Cricetulus griseus Proteasome subunit beta (I79_005704)

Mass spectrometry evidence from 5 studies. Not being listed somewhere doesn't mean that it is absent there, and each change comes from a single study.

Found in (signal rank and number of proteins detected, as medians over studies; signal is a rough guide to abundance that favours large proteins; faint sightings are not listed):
* CHO-K1 cells — #540 of 4400 (3 studies, 500 to 790)
* CHO-K1GS cells — #1100 of 4700 (1 study)

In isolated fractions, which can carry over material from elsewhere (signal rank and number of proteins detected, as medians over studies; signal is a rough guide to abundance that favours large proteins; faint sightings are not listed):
* CHO cells, culture medium — #330 of 1400 (1 study)
* CHO cells, subcellular fractions pooled — #1300 of 4600 (1 study)